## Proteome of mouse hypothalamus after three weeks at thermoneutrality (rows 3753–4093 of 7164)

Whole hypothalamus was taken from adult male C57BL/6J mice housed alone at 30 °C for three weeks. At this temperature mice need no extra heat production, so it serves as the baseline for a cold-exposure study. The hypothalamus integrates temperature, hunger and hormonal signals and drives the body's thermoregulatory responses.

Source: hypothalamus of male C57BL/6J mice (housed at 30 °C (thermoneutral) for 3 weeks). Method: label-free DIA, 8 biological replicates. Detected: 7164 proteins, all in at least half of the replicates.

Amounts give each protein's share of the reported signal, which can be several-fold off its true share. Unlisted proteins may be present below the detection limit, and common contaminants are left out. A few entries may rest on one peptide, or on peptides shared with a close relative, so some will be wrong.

rank,symbol,accession,amount (ppm),found in
3753,Ttyh3,Q6P5F7,16,8/8
3754,Adam17,Q9Z0F8,16,8/8
3755,Ppih,Q9D868,16,8/8
3756,Ppp1r12c,Q3UMT1,16,8/8
3757,Plcb3,P51432,16,8/8
3758,Dnaaf1,Q9D2H9,16,8/8
3759,Vps16,Q920Q4,16,8/8
3760,Ppip5k1,A2ARP1,16,8/8
3761,Cracd,Q5PR69,16,8/8
3762,Tesc,Q9JKL5,16,8/8
3763,Kat7,Q5SVQ0,16,8/8
3764,Ier3ip1,Q9CR20,16,8/8
3765,Golt1b,Q9CR60,16,8/8
3766,Cbln2/Cbln1,Q8BGU2,16,8/8
3767,Ubap2l,Q80X50,16,8/8
3768,Arfgef1,G3X9K3,16,8/8
3769,Mrpl2,Q9D773,16,8/8
3770,Psmg2,Q9EST4,16,8/8
3771,Hccs,P53702,16,8/8
3772,Sart1,Q9Z315,16,8/8
3773,Ubash3b,Q8BGG7,16,8/8
3774,Wipf3,P0C7L0,16,8/8
3775,Acsl4,Q9QUJ7,16,8/8
3776,Cacna1b/Cacna1a,O55017,16,8/8
3777,Htatsf1,Q8BGC0,16,8/8
3778,Ktn1,Q61595,16,8/8
3779,Nqo2,Q9JI75,16,8/8
3780,Smarcb1,Q9Z0H3,16,8/8
3781,Pik3c3,Q6PF93,16,8/8
3782,Rhot2,Q8JZN7,16,8/8
3783,Kiaa1549,Q68FD9,16,8/8
3784,Fhip2a,Q8CDM8,16,8/8
3785,Mrpl39,Q9JKF7,16,8/8
3786,Lhfpl5,Q4KL25,16,8/8
3787,Mpz,P27573,16,5/8
3788,Fv1,P70213,16,8/8
3789,Selenoo,Q9DBC0,16,8/8
3790,Tmed8,Q3UHI4,16,8/8
3791,Fnbp1l,Q8K012,16,8/8
3792,Gjb6,P70689,16,8/8
3793,Dyrk1a,Q61214,16,8/8
3794,Galc,P54818,16,8/8
3795,Pacsin3,Q99JB8,16,8/8
3796,Cfdp1,O88271,16,8/8
3797,Cybrd1,Q925G2,16,8/8
3798,Cul4a,Q3TCH7,16,8/8
3799,Bcar1,Q61140,16,8/8
3800,Memo1,Q91VH6,16,8/8
3801,Itpk1,Q8BYN3,16,8/8
3802,Wnk2,Q3UH66,16,8/8
3803,Gprasp2,Q8BUY8,16,8/8
3804,Mrpl34,Q99N91,16,8/8
3805,Fbln5,Q9WVH9,16,8/8
3806,Gpcpd1,Q8C0L9,16,8/8
3807,Mrps24,Q9CQV5,16,8/8
3808,Zw10,O54692,16,8/8
3809,Jup,Q02257,16,8/8
3810,Smpd1,Q04519,16,8/8
3811,Tnfrsf21,Q9EPU5,16,8/8
3812,Cox7a1,P56392,16,8/8
3813,Rnasek,Q8K3C0,16,8/8
3814,Trappc11,B2RXC1,16,8/8
3815,Golph3,Q9CRA5,16,8/8
3816,Casp6,O08738,16,8/8
3817,Gng8,P63078,16,8/8
3818,Golm2,Q6P2L7,16,8/8
3819,Slmap,Q3URD3,16,8/8
3820,Afg1l,Q3V384,16,8/8
3821,Gcat,O88986,16,8/8
3822,Eml4,Q3UMY5,16,8/8
3823,Ranbp2,Q9ERU9,16,8/8
3824,Cdc26,Q99JP4,16,8/8
3825,Ppox,P51175,16,8/8
3826,Cd44,P15379,16,8/8
3827,Sirt5,Q8K2C6,16,8/8
3828,Snrpf,P62307,16,8/8
3829,Cpped1,Q8BFS6,16,8/8
3830,Rbm25,B2RY56,16,8/8
3831,Tubgcp2,Q921G8,16,8/8
3832,Atg16l1,Q8C0J2,16,8/8
3833,Mcam,Q8R2Y2,16,8/8
3834,Rprd1b,Q9CSU0,16,8/8
3835,Stum,Q0VBF8,16,8/8
3836,Cmtr1,Q9DBC3,16,8/8
3837,Bzw2/Bzw1,Q91VK1,16,8/8
3838,Mrpl38,Q8K2M0,16,8/8
3839,Cp,Q61147,16,8/8
3840,Psmg1,Q9JK23,16,8/8
3841,Pde10a,Q8CA95,16,8/8
3842,Suox,Q8R086,16,8/8
3843,Supt5h,O55201,16,8/8
3844,Apbb1,Q9QXJ1,16,8/8
3845,Osbpl10,S4R1M9,16,8/8
3846,Rasgef1c,Q9D300,16,8/8
3847,Lrfn1,Q2WF71,16,8/8
3848,Ctu1,Q99J10,16,8/8
3849,Cpsf7,Q8BTV2,16,8/8
3850,Tubg2,Q8VCK3,16,8/8
3851,Tspan9,Q8BJU2,16,8/8
3852,Ssr3,Q9DCF9,16,8/8
3853,Rimbp2,Q80U40,16,8/8
3854,Ankrd46,Q8BTZ5,16,8/8
3855,Snrpb2,Q9CQI7,16,8/8
3856,Clic1,Q9Z1Q5,16,8/8
3857,Nat8l,Q3UGX3,16,8/8
3858,Scaf8,Q6DID3,16,8/8
3859,Gprasp1,Q5U4C1,16,8/8
3860,Ppp4r4,Q8C0Y0,15,8/8
3861,Sel1l,Q9Z2G6,15,8/8
3862,Slc29a1,Q9JIM1,15,8/8
3863,Sdhaf4,Q8BTE0,15,8/8
3864,Rgs10,Q9CQE5,15,8/8
3865,Lars2,Q8VDC0,15,8/8
3866,Oxa1l,Q8BGA9,15,8/8
3867,Mcat,Q8R3F5,15,8/8
3868,Luc7l2/Luc7l,Q7TNC4,15,8/8
3869,Pdpr,Q7TSQ8,15,8/8
3870,Bag3,Q9JLV1,15,8/8
3871,Eno3,P21550,15,8/8
3872,Drg1,P32233,15,8/8
3873,Erg28,Q9ERY9,15,8/8
3874,Fam20b,Q8VCS3,15,8/8
3875,Cpeb3/Cpeb2,Q7TN99,15,8/8
3876,Ctsf,Q9R013,15,8/8
3877,Mtatp6,P00848,15,8/8
3878,Amer2,Q8CCJ4,15,8/8
3879,Washc1,Q8VDD8,15,8/8
3880,Tmem106b,Q80X71,15,8/8
3881,U2surp,Q6NV83,15,8/8
3882,Slc22a23,Q3UHH2,15,8/8
3883,Hikeshi,Q9DD02,15,8/8
3884,Pik3r4,Q8VD65,15,8/8
3885,Tmem179,Q8BHH9,15,8/8
3886,Ppp1r14c,Q8R4S0,15,8/8
3887,Begain,Q68EF6,15,8/8
3888,Comt,O88587,15,8/8
3889,Naa25,Q8BWZ3,15,8/8
3890,Brcc3,P46737,15,8/8
3891,Snx16,Q8C080,15,8/8
3892,Lactb,Q9EP89,15,8/8
3893,Pnpla8,Q8K1N1,15,8/8
3894,Rbsn,Q80Y56,15,8/8
3895,Akap5,D3YVF0,15,8/8
3896,Cntnap5a,Q0V8T9,15,8/8
3897,Arhgap32,Q811P8,15,8/8
3898,Dock10,Q8BZN6,15,8/8
3899,Cert1,Q9EQG9,15,8/8
3900,Appl2,Q8K3G9,15,8/8
3901,Chat,Q03059,15,8/8
3902,Trappc12,Q8K2L8,15,8/8
3903,Ubp1,Q811S7,15,8/8
3904,Bid,P70444,15,8/8
3905,Rps6ka3/Rps6ka2,P18654,15,8/8
3906,Adarb1,Q91ZS8,15,8/8
3907,Rims2,Q9EQZ7,15,8/8
3908,Fn1,P11276,15,8/8
3909,Smarcd1/Smarcd3,Q61466,15,8/8
3910,Vldlr,P98156,15,8/8
3911,Plaat3,Q8R3U1,15,8/8
3912,Abhd17b,Q7M759,15,8/8
3913,Serinc5,Q8BHJ6,15,8/8
3914,Erc1,Q99MI1,15,8/8
3915,Q6PIU9,Q6PIU9,15,8/8
3916,Q9D9H8,Q9D9H8,15,8/8
3917,Ptpre,P49446,15,8/8
3918,Sf3b6,P59708,15,8/8
3919,Pdp1,Q3UV70,15,8/8
3920,Ighm,P01872,15,8/8
3921,Abcf2,Q99LE6,15,8/8
3922,Pals1,Q9JLB2,15,8/8
3923,Akr1b7/Akr1b8,P21300,15,8/8
3924,Amfr,Q9R049,15,8/8
3925,Cdk5rap3,Q99LM2,15,8/8
3926,Ube2g1,P62254,15,8/8
3927,Ranbp9,P69566,15,8/8
3928,Garnl3,Q3V0G7,15,8/8
3929,Sh2d5,Q8JZW5,15,8/8
3930,Ddhd1,Q80YA3,15,8/8
3931,Lage3,Q9CR70,15,8/8
3932,Sec63,Q8VHE0,15,8/8
3933,Arhgap39,P59281,15,8/8
3934,Fam234a,Q8C0Z1,15,8/8
3935,Dis3l2,Q8CI75,15,8/8
3936,Fntb,Q8K2I1,15,8/8
3937,Limch1,Q3UH68,15,8/8
3938,Mboat2,Q8R3I2,15,8/8
3939,Upf2,A2AT37,15,8/8
3940,Cdk14,O35495,15,8/8
3941,Tpr,F6ZDS4,15,8/8
3942,Jpt2,Q6PGH2,15,8/8
3943,Csmd1,Q923L3,15,8/8
3944,Rbfox1,Q9JJ43,15,8/8
3945,Gipc1,Q9Z0G0,15,8/8
3946,Golga7,Q91W53,15,8/8
3947,Aga,Q64191,15,8/8
3948,Mlf2,Q99KX1,15,8/8
3949,Ubr1,O70481,15,8/8
3950,Anxa4,P97429,15,8/8
3951,Cript,O70333,15,8/8
3952,Esyt2,Q3TZZ7,15,8/8
3953,Il1rap,Q61730,15,8/8
3954,Clk3,O35492,15,8/8
3955,Eif2b4,Q61749,15,8/8
3956,Aifm3,Q3TY86,15,8/8
3957,Dagla,Q6WQJ1,15,8/8
3958,Fndc3a,Q8BX90,15,8/8
3959,Ccs,Q9WU84,15,8/8
3960,Nudcd1,Q6PIP5,15,8/8
3961,Lpcat4,Q6NVG1,15,8/8
3962,Glyr1,Q922P9,15,8/8
3963,Col1a1,P11087,15,8/8
3964,Nt5e,Q61503,15,8/8
3965,Lyrm7,Q9DA03,15,8/8
3966,Gprin3,Q8BWS5,15,8/8
3967,Rln3,Q8CHK2,15,8/8
3968,Fbxl15,Q91W61,15,8/8
3969,Pip4p2,Q9CZX7,15,8/8
3970,Ahsg,P29699,15,8/8
3971,Nkiras1,Q8CEC5,15,8/8
3972,Arl10,Q9QXJ4,15,8/8
3973,Stat3,P42227,15,8/8
3974,Pde4d,Q01063,15,8/8
3975,Ltn1,Q6A009,15,8/8
3976,Lmtk3,Q5XJV6,15,8/8
3977,Hip1,Q8VD75,15,8/8
3978,Npr2,Q6VVW5,15,8/8
3979,Extl2,Q9ES89,15,8/8
3980,Serpinc1,P32261,15,8/8
3981,Ghrh,P16043,14,8/8
3982,Cox7a2l,Q61387,14,8/8
3983,Mrpl19,Q9D338,14,8/8
3984,Tbc1d9b,Q5SVR0,14,8/8
3985,Ntmt1,Q8R2U4,14,8/8
3986,Faah,O08914,14,8/8
3987,Heatr3,Q8BQM4,14,8/8
3988,Alpl,P09242,14,8/8
3989,Rps6ka5,Q8C050,14,8/8
3990,Hopx,Q8R1H0,14,8/8
3991,Sugct,Q7TNE1,14,8/8
3992,Cdkn1b,P46414,14,8/8
3993,Coq7,P97478,14,8/8
3994,Fmn2,Q9JL04,14,8/8
3995,Impdh1,P50096,14,8/8
3996,Sarm1,Q6PDS3,14,8/8
3997,Pnpla6,Q3TRM4,14,8/8
3998,Mrpl44,Q9CY73,14,8/8
3999,Ly6c1,P0CW02,14,8/8
4000,Ccz1,Q8C1Y8,14,8/8
4001,Lmf1,Q3U3R4,14,8/8
4002,Rars2,Q3U186,14,8/8
4003,Vps39,Q8R5L3,14,8/8
4004,Ogfr,Q99PG2,14,8/8
4005,Pag1,Q3U1F9,14,8/8
4006,Sqor,Q9R112,14,8/8
4007,Tmem160,Q9D938,14,8/8
4008,Gria4,Q9Z2W8,14,8/8
4009,Itga3,Q62470,14,8/8
4010,Anpep,P97449,14,8/8
4011,Jagn1,Q5XKN4,14,8/8
4012,Arhgap33/Arhgap32,Q80YF9,14,8/8
4013,Gfod2,Q9CYH5,14,8/8
4014,Znf638,Q61464,14,8/8
4015,Pla2g15,Q8VEB4,14,8/8
4016,Magi3,Q9EQJ9,14,8/8
4017,Q9CWB7,Q9CWB7,14,8/8
4018,Smpd3,Q9JJY3,14,8/8
4019,Fsd1l,Q8BYN5,14,8/8
4020,Nat14,Q8BVG8,14,8/8
4021,Slc38a1,Q8K2P7,14,8/8
4022,Yme1l1,O88967,14,8/8
4023,Ajm1,A2AJA9,14,8/8
4024,Ears2,Q9CXJ1,14,8/8
4025,Armcx3,Q8BHS6,14,8/8
4026,Ccdc91,Q9D8L5,14,8/8
4027,Son,Q9QX47,14,8/8
4028,Cnnm1/Cnnm2,Q0GA42,14,8/8
4029,Fbxo6,Q9QZN4,14,8/8
4030,Cd63,P41731,14,8/8
4031,Tmcc1,Q69ZZ6,14,8/8
4032,Gfra1,P97785,14,8/8
4033,Scn4b,Q7M729,14,8/8
4034,Aatk,Q80YE4,14,8/8
4035,Wdr26,Q8C6G8,14,8/8
4036,Mrpl43,Q99N89,14,8/8
4037,Ankfy1,Q810B6,14,8/8
4038,Itpr1,P11881,14,8/8
4039,Lactb2,Q99KR3,14,8/8
4040,Mylk,Q6PDN3,14,8/8
4041,Arxes1/Arxes2,C0HK79,14,8/8
4042,Npdc1,Q64322,14,8/8
4043,Frrs1l,B1AXV0,14,8/8
4044,Cblb,Q3TTA7,14,5/8
4045,Mrpl47,Q8K2Y7,14,8/8
4046,Pcyt1a/Pcyt1b,P49586,14,8/8
4047,Grk6,O70293,14,8/8
4048,Adpgk,Q8VDL4,14,8/8
4049,Anxa1,P10107,14,8/8
4050,Fkbp5,Q64378,14,8/8
4051,Qrsl1,Q9CZN8,14,8/8
4052,Brd9,Q3UQU0,14,8/8
4053,Grsf1,Q8C5Q4,14,8/8
4054,Kazn,Q69ZS8,14,8/8
4055,Fxr2,Q9WVR4,14,8/8
4056,Mycbp2,Q7TPH6,14,8/8
4057,Fmnl1,Q9JL26,14,8/8
4058,Plk1,Q07832,14,8/8
4059,Sltm,Q8CH25,14,8/8
4060,Sec62,Q8BU14,14,8/8
4061,Nudt8,Q9CR24,14,8/8
4062,Inf2,Q0GNC1,14,8/8
4063,Morn4,Q6PGF2,14,8/8
4064,Hmgn5,Q9JL35,14,8/8
4065,Chchd1,Q9CQA6,14,8/8
4066,Mrpl13,Q9D1P0,14,8/8
4067,Slc41a3,Q921R8,14,8/8
4068,Ankrd13d/Ankrd13a,Q6PD24,14,8/8
4069,Tax1bp1,Q3UKC1,14,8/8
4070,Xkr4,Q5GH67,14,8/8
4071,Tmem87a,Q8BXN9,14,8/8
4072,Mvd,Q99JF5,14,8/8
4073,Fam234b,Q8BYI8,14,8/8
4074,Pcbp4,P57724,14,8/8
4075,Bbox1,Q924Y0,14,8/8
4076,Tamm41,Q3TUH1,14,8/8
4077,Tmem263,Q9DAM7,14,8/8
4078,Sgsm2/Sgsm1,Q80U12,14,8/8
4079,Pde12,Q3TIU4,14,8/8
4080,Snrnp40,Q6PE01,14,8/8
4081,Tmem63b,Q3TWI9,14,8/8
4082,Ilk,O55222,14,8/8
4083,Znf428,Q8C1M2,14,8/8
4084,Mtpap,Q9D0D3,14,8/8
4085,Dhx30,Q99PU8,14,8/8
4086,Stk11,Q9WTK7,14,8/8
4087,Eif2b5,Q8CHW4,14,8/8
4088,Lrfn5,Q8BXA0,14,8/8
4089,Ppig,A2AR02,14,8/8
4090,Custos,Q3UY34,14,8/8
4091,Nup98,Q6PFD9,14,8/8
4092,Gcc2,Q8CHG3,14,8/8
4093,Dlgap1,Q9D415,14,8/8